**Pseudomonas aeruginosa PA14_40200 (Putative exported oxidoreductase)**

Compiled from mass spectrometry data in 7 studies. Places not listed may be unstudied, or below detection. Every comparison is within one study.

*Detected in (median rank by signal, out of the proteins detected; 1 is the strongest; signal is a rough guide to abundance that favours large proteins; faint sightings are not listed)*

- pellicle biofilm  rank 97 of 1800 (1 study)
- cultured cells  rank 1200 of 2700 (5 studies, 510 to 1600)

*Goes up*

- 6 h vs 1 h of growth [Pseudomonas aeruginosa PA14 liquid cultures]: 2.2-fold (n=4)

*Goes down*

- 10 µM calprotectin vs untreated [Pseudomonas aeruginosa PA14 cells grown in metal-replete chemically defined medium]: 2.3-fold (n=5)
- nutrient-replete growth vs 48 h nitrogen starvation [Pseudomonas aeruginosa UCBPP-PA14 cells in MOPS minimal medium]: 6.5-fold (n=4)